Title: Sus scrofa SAA2 Serum amyloid A-2 protein

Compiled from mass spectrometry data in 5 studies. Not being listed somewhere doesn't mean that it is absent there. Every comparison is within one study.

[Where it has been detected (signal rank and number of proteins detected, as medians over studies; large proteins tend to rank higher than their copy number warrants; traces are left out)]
blood plasma: no. 140 of 1000 (1 study)
blood serum: no. 190 of 320 (1 study)
pancreatic ductal organoids: no. 5000 of 8300 (1 study)

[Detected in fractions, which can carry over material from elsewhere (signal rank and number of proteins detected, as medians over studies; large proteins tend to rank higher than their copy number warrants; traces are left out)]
blood plasma, depleted of abundant proteins: no. 61 of 1100 (1 study)

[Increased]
backfat of Ningxiang barrow pigs | 240 days vs 60 days of age | 2.6-fold (n=3)
backfat of Ningxiang barrow pigs | 360 days vs 60 days of age | 2.4-fold (n=3)